GOLS2 Galactinol synthase 2 in Arabidopsis thaliana

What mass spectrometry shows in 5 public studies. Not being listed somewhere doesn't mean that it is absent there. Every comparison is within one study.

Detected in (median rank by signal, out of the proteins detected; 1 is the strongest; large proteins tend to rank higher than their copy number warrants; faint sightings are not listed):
dry seed [rank 890 of 2800 (1 study)]
seed [rank 1100 of 4400 (2 studies, 700 to 1600)]

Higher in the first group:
Arabidopsis thaliana plants | nitrogen starvation vs control with nitrogen, in atg8 nine-gene mutant | 6.4x (n=4)

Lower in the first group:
seeds of Arabidopsis thaliana accession Col-0 | imbibed (48 h) vs after-ripened seeds, monosomal fraction | quantified only in Col AR mono (n=3)
Arabidopsis thaliana plants | carbon starvation vs control with carbon, in atg5 knockout | 11x (n=4)